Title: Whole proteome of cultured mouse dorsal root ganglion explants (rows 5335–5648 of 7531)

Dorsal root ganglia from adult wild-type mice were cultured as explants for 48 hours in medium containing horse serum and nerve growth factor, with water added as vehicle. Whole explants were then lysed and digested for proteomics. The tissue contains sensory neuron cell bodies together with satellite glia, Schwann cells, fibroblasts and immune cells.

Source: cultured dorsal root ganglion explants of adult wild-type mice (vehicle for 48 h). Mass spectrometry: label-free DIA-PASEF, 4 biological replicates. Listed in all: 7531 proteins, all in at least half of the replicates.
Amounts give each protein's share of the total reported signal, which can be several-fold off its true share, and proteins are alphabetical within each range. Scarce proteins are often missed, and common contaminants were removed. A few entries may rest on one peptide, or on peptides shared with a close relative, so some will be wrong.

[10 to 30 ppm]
gene_name	name
Abcd4	Lysosomal cobalamin transporter ABCD4
Ablim2	Actin-binding LIM protein 2
Adgrf5	Adhesion G protein-coupled receptor F5
Adgrl1	Adhesion G protein-coupled receptor L1
Ahr	
Aldh16a1	Aldehyde dehydrogenase family 16 member A1
Aldh1a3	Retinaldehyde dehydrogenase 3
Alg9	Alpha-1,2-mannosyltransferase ALG9
Alkbh7	Alpha-ketoglutarate-dependent dioxygenase alkB homolog 7, mitochondrial
Amz2	Archaemetzincin-2
Ankrd28	Serine/threonine-protein phosphatase 6 regulatory ankyrin repeat subunit A
Ankrd40	Ankyrin repeat domain-containing protein 40
Apc	Adenomatous polyposis coli protein
Aph1a	Gamma-secretase subunit APH-1A
Arhgap44	Rho GTPase-activating protein 44
Arhgap5	Rho GTPase-activating protein 5
Arid1b	AT-rich interactive domain-containing protein 1B
Arih2	E3 ubiquitin-protein ligase ARIH2
Armcx1	Armadillo repeat-containing X-linked protein 1
Ascc1	Activating signal cointegrator 1 complex subunit 1
Ascc2	Activating signal cointegrator 1 complex subunit 2
Ascc3	Activating signal cointegrator 1 complex subunit 3
Atp9b	Probable phospholipid-transporting ATPase IIB
Atpaf2	ATP synthase mitochondrial F1 complex assembly factor 2
Axl	Tyrosine-protein kinase receptor UFO
Bche	Cholinesterase
Bnip3l	BCL2/adenovirus E1B 19 kDa protein-interacting protein 3-like
Braf	Serine/threonine-protein kinase B-raf
Cachd1	VWFA and cache domain-containing protein 1
Camkk2	Calcium/calmodulin-dependent protein kinase kinase 2
Cand2	Cullin-associated NEDD8-dissociated protein 2
Carmil2	Capping protein, Arp2/3 and myosin-I linker protein 2
Ccdc186	Coiled-coil domain-containing protein 186
Ccdc86	Coiled-coil domain-containing protein 86
Ccz1	Vacuolar fusion protein CCZ1 homolog
Cd14	Monocyte differentiation antigen CD14
Cdc40	Pre-mRNA-processing factor 17
Celsr3	Cadherin EGF LAG seven-pass G-type receptor 3
Cggbp1	CGG triplet repeat-binding protein 1
Chad	Chondroadherin
Chst12	Carbohydrate sulfotransferase 12
Clcn2	Chloride channel protein 2
Clcn7	H(+)/Cl(-) exchange transporter 7
Cldn5	Claudin-5
Clec10a	C-type lectin domain family 10 member A
Cnot4	CCR4-NOT transcription complex subunit 4
Cnot7	CCR4-NOT transcription complex subunit 7
Commd8	COMM domain-containing protein 8
Commd9	COMM domain-containing protein 9
Comp	Cartilage oligomeric matrix protein
Copz2	Coatomer subunit zeta-2
Crebbp	Histone lysine acetyltransferase CREBBP
Crtac1	Cartilage acidic protein 1
Csdc2	Cold shock domain-containing protein C2
Ctdnep1	CTD nuclear envelope phosphatase 1
Ctdsp1	Carboxy-terminal domain RNA polymerase II polypeptide A small phosphatase 1
Ctrb1	Chymotrypsinogen B
Cttnbp2	Cortactin-binding protein 2
Cuedc1	CUE domain-containing protein 1
Cul7	Cullin-7
Cul9	Cullin-9
Cygb	Cytoglobin
Cyp39a1	24-hydroxycholesterol 7-alpha-hydroxylase
Dap	Death-associated protein 1
Ddx3y	ATP-dependent RNA helicase DDX3Y
Ddx41	Probable ATP-dependent RNA helicase DDX41
Ddx50	ATP-dependent RNA helicase DDX50
Dgkg	Diacylglycerol kinase gamma
Dido1	Death-inducer obliterator 1
Dimt1	Dimethyladenosine transferase
Dlg4	Disks large homolog 4
Dnajc30	DnaJ homolog subfamily C member 30, mitochondrial
Dok1	Docking protein 1
Dok4	Docking protein 4
Dop1a	Protein DOP1A
Dpagt1	UDP-N-acetylglucosamine--dolichyl-phosphate N-acetylglucosaminephosphotransferase
Dph2	2-(3-amino-3-carboxypropyl)histidine synthase subunit 2
Dpy19l1	Protein C-mannosyl-transferase DPY19L1
Dtx3l	E3 ubiquitin-protein ligase DTX3L
Dvl3	Segment polarity protein dishevelled homolog DVL-3
Ears2	Nondiscriminating glutamyl-tRNA synthetase EARS2, mitochondrial
Efhb	EF-hand domain-containing family member B
Efhd1	EF-hand domain-containing protein D1
Efnb2	Ephrin-B2
Efr3b	Protein EFR3 homolog B
Eif2ak4	eIF-2-alpha kinase GCN2
Eif4enif1	Eukaryotic translation initiation factor 4E transporter
Eloa	Elongin-A
Entpd6	Ectonucleoside triphosphate diphosphohydrolase 6
Esf1	ESF1 homolog
Exd2	Exonuclease 3'-5' domain-containing protein 2
Exoc6	Exocyst complex component 6
Exosc10	Exosome complex component 10
Exosc2	Exosome complex component RRP4
Exosc4	Exosome complex component RRP41
Faah	Fatty-acid amide hydrolase 1
Fabp4	Fatty acid-binding protein, adipocyte
Fadd	FAS-associated death domain protein
Fam136a	Protein FAM136A
Fbxo4	F-box only protein 4
Fem1b	Protein fem-1 homolog B
Fez1	Fasciculation and elongation protein zeta-1
Fnbp1l	Formin-binding protein 1-like
Frmd6	FERM domain-containing protein 6
Fyco1	FYVE and coiled-coil domain-containing protein 1
Gdpgp1	GDP-D-glucose phosphorylase 1
Glrx2	Glutaredoxin-2, mitochondrial
Golm1	Golgi membrane protein 1
Grb10	Growth factor receptor-bound protein 10
Grik1	Glutamate receptor ionotropic, kainate 1
Gskip	GSK3B-interacting protein
Gspt2	Eukaryotic peptide chain release factor GTP-binding subunit ERF3B
Gstm3	Glutathione S-transferase Mu 3
Gtf3c2	General transcription factor 3C polypeptide 2
Gtpbp8	GTP-binding protein 8
Gypc	Glycophorin-C
Homer3	Homer protein homolog 3
Ica1	Islet cell autoantigen 1
Igf2bp2	Insulin-like growth factor 2 mRNA-binding protein 2
Iigp1	Interferon-inducible GTPase 1
Inpp5k	Inositol polyphosphate 5-phosphatase K
Ints3	Integrator complex subunit 3
Ints4	Integrator complex subunit 4
Iqcb1	IQ calmodulin-binding motif-containing protein 1
Jph1	Junctophilin-1
Kcna3	Potassium voltage-gated channel subfamily A member 3
Kcnj10	ATP-sensitive inward rectifier potassium channel 10
Keap1	Kelch-like ECH-associated protein 1
Lrrc1	Leucine-rich repeat-containing protein 1
Lrrc58	Leucine-rich repeat-containing protein 58
Lztr1	Leucine-zipper-like transcriptional regulator 1
Maea	E3 ubiquitin-protein transferase MAEA
Mamdc2	MAM domain-containing protein 2
Man1a1	Mannosyl-oligosaccharide 1,2-alpha-mannosidase IA
Map3k2	Mitogen-activated protein kinase kinase kinase 2
Mapk11	Mitogen-activated protein kinase 11
Mapk14	Mitogen-activated protein kinase 14
Mapk8	Mitogen-activated protein kinase 8
Mcm2	DNA replication licensing factor MCM2
Men1	Menin
Mfap1a	Microfibrillar-associated protein 1A
Mgrn1	E3 ubiquitin-protein ligase MGRN1
Miga1	Mitoguardin 1
Miga2	Mitoguardin 2
Mkln1	Muskelin
Mmrn2	Multimerin-2
Morf4l1	Mortality factor 4-like protein 1
Mphosph10	U3 small nucleolar ribonucleoprotein protein MPP10
Mpzl2	Myelin protein zero-like protein 2
Mrc2	C-type mannose receptor 2
Mre11	Double-strand break repair protein MRE11
Mta1	Metastasis-associated protein MTA1
Mta3	Metastasis-associated protein MTA3
Mtg1	Mitochondrial ribosome-associated GTPase 1
Mtmr1	Phosphatidylinositol-3-phosphate phosphatase MTMR1
Mtmr3	Phosphatidylinositol-3,5-bisphosphate 3-phosphatase MTMR3
Mtnd2	
N6amt1	
Nat9	Alpha/beta-tubulin-N-acetyltransferase 9
Nbn	Nibrin
Nde1	Nuclear distribution protein nudE homolog 1
Nelfa	Negative elongation factor A
Nelfe	Negative elongation factor E
Nfx1	Transcriptional repressor NF-X1
Nfyc	Nuclear transcription factor Y subunit gamma
Nifk	MKI67 FHA domain-interacting nucleolar phosphoprotein
Nlgn2	Neuroligin-2
Nob1	RNA-binding protein NOB1
Nol4l	Nucleolar protein 4-like
Nol9	Polynucleotide 5'-hydroxyl-kinase NOL9
Nos1	Nitric oxide synthase 1
Notch3	Neurogenic locus notch homolog protein 3
Npr2	Atrial natriuretic peptide receptor 2
Nr2f2	COUP transcription factor 2
Nrn1l	Neuritin-like protein
Nudt16l1	Tudor-interacting repair regulator protein
Nup37	Nucleoporin Nup37
Nup43	Nucleoporin Nup43
Oasl2	2'-5'-oligoadenylate synthase-like protein 2
Osbpl10	Oxysterol-binding protein-related protein 10
Oxnad1	Oxidoreductase NAD-binding domain-containing protein 1
P33monox	Putative monooxygenase p33MONOX
Paf1	RNA polymerase II-associated factor 1 homolog
Pank4	4'-phosphopantetheine phosphatase
Papola	Poly(A) polymerase alpha
Pars2	Probable proline--tRNA ligase, mitochondrial
Pde11a	Dual 3',5'-cyclic-AMP and -GMP phosphodiesterase 11A
Pde1a	Dual specificity calcium/calmodulin-dependent 3',5'-cyclic nucleotide phosphodiesterase 1A
Pdzd11	PDZ domain-containing protein 11
Pex26	Peroxisome assembly protein 26
Pik3cd	Phosphatidylinositol 4,5-bisphosphate 3-kinase catalytic subunit delta isoform
Pja2	E3 ubiquitin-protein ligase Praja-2
Pkhd1l1	Fibrocystin-L
Pkig	cAMP-dependent protein kinase inhibitor gamma
Pkp4	Plakophilin-4
Pla2g4a	Cytosolic phospholipase A2
Plekha2	Pleckstrin homology domain-containing family A member 2
Plekhm2	Pleckstrin homology domain-containing family M member 2
Pno1	RNA-binding protein PNO1
Pole3	DNA polymerase epsilon subunit 3
Polr1d	DNA-directed RNA polymerases I and III subunit RPAC2
Polr2g	DNA-directed RNA polymerase II subunit RPB7
Pomk	Protein O-mannose kinase
Ppfibp2	Liprin-beta-2
Ppip5k1	Inositol hexakisphosphate and diphosphoinositol-pentakisphosphate kinase 1
Ppm1k	Protein phosphatase Mn(2+)-dependent 1K
Ppp1r10	Serine/threonine-protein phosphatase 1 regulatory subunit 10
Ppp1r12b	Protein phosphatase 1 regulatory subunit 12B
Ppp2r1b	Serine/threonine-protein phosphatase 2A 65 kDa regulatory subunit A beta isoform
Ppp6r2	Serine/threonine-protein phosphatase 6 regulatory subunit 2
Ppwd1	Peptidylprolyl isomerase domain and WD repeat-containing protein 1
Prpf39	Pre-mRNA-processing factor 39
Ptcd2	Pentatricopeptide repeat-containing protein 2, mitochondrial
Ptgir	Prostacyclin receptor
Ptprm	Receptor-type tyrosine-protein phosphatase mu
Ptprz1	Receptor-type tyrosine-protein phosphatase zeta
Pus7	Pseudouridylate synthase 7 homolog
Qsox1	Sulfhydryl oxidase 1
Rab28	Ras-related protein Rab-28
Rab29	Ras-related protein Rab-7L1
Ramac	RNA guanine-N7 methyltransferase activating subunit
Rb1cc1	RB1-inducible coiled-coil protein 1
Rbm5	RNA-binding protein 5
Rbms3	RNA-binding motif, single-stranded-interacting protein 3
Rbsn	Rabenosyn-5
Rcor3	REST corepressor 3
Reep3	Receptor expression-enhancing protein 3
Retreg1	Reticulophagy regulator 1
Rex1bd	Required for excision 1-B domain-containing protein
Ric3	Protein RIC-3
Ric8b	Chaperone Ric-8B
Rnd3	Rho-related GTP-binding protein RhoE
Rnf141	RING finger protein 141
Rpa3	Replication protein A 14 kDa subunit
Rpf2	Ribosome production factor 2 homolog
Rpl7l1	Large ribosomal subunit protein uL30-like 1
Rpp30	Ribonuclease P protein subunit p30
Rpp40	Ribonuclease P protein subunit p40
Rprd1a	Regulation of nuclear pre-mRNA domain-containing protein 1A
Rps19bp1	Active regulator of SIRT1
Rrm1	Ribonucleoside-diphosphate reductase large subunit
Rrp1b	Ribosomal RNA processing protein 1 homolog B
Sap30bp	SAP30-binding protein
Sbno1	Protein strawberry notch homolog 1
Scara3	Scavenger receptor class A member 3
Selenon	Selenoprotein N
Sema4b	Semaphorin-4B
Setd1a	Histone-lysine N-methyltransferase SETD1A
Sgpp1	Sphingosine-1-phosphate phosphatase 1
Sgsm1	Small G protein signaling modulator 1
Shc4	SHC-transforming protein 4
Siglec1	Sialoadhesin
Sik3	Serine/threonine-protein kinase SIK3
Slc12a6	Solute carrier family 12 member 6
Slc15a4	Solute carrier family 15 member 4
Slc20a2	Sodium-dependent phosphate transporter 2
Slc30a5	Proton-coupled zinc antiporter SLC30A5
Slc30a6	Zinc transporter 6
Slc35c1	GDP-fucose transporter 1
Slc38a7	Sodium-coupled neutral amino acid transporter 7
Slc43a1	Large neutral amino acids transporter small subunit 3
Slc6a6	Sodium- and chloride-dependent taurine transporter
Slc9a8	Sodium/hydrogen exchanger 8
Smpd3	Sphingomyelin phosphodiesterase 3
Snx14	Sorting nexin-14
Sox10	Transcription factor SOX-10
Spin1	Spindlin-1
Spns1	Protein spinster homolog 1
Srgap1	SLIT-ROBO Rho GTPase-activating protein 1
St3gal4	CMP-N-acetylneuraminate-beta-galactosamide-alpha-2,3-sialyltransferase 4
Stag1	Cohesin subunit SA-1
Stat5b	Signal transducer and activator of transcription 5B
Stn1	CST complex subunit STN1
Stx17	Syntaxin-17
Synpr	Synaptoporin
Tbc1d8b	TBC1 domain family member 8B
Tbpl1	TATA box-binding protein-like 1
Tceal5	Transcription elongation factor A protein-like 5
Tdrd7	Tudor domain-containing protein 7
Tefm	Transcription elongation factor, mitochondrial
Tex10	Testis-expressed protein 10
Tfcp2	Alpha-globin transcription factor CP2
Thsd7a	Thrombospondin type-1 domain-containing protein 7A
Timm21	Mitochondrial import inner membrane translocase subunit Tim21
Tle5	TLE family member 5
Tmbim6	Bax inhibitor 1
Tmcc3	Transmembrane and coiled-coil domain protein 3
Tmed8	Protein TMED8
Tmem131	Transmembrane protein 131
Tmem132e	Transmembrane protein 132E
Tom1l1	TOM1-like protein 1
Trim16	Tripartite motif-containing protein 16
Ttc27	Tetratricopeptide repeat protein 27
Tubgcp2	Gamma-tubulin complex component 2
Ubac1	Ubiquitin-associated domain-containing protein 1
Ubxn7	UBX domain-containing protein 7
Urgcp	Up-regulator of cell proliferation
Vps37c	Vacuolar protein sorting-associated protein 37C
Wasf3	Actin-binding protein WASF3
Wdr45b	WD repeat domain phosphoinositide-interacting protein 3
Wipf2	WAS/WASL-interacting protein family member 2
Wwp2	NEDD4-like E3 ubiquitin-protein ligase WWP2
Xrcc1	DNA repair protein XRCC1
Xxylt1	Xyloside xylosyltransferase 1
Yipf6	Protein YIPF6
Zc3hc1	Zinc finger C3HC-type protein 1
Zcchc24	Zinc finger CCHC domain-containing protein 24
Zdhhc20	Palmitoyltransferase ZDHHC20
Zeb1	Zinc finger E-box-binding homeobox 1
Zfyve16	Zinc finger FYVE domain-containing protein 16
Zmat2	Zinc finger matrin-type protein 2
Zmym2	Zinc finger MYM-type protein 2
Znf22	Zinc finger protein 22
Znf593	Zinc finger protein 593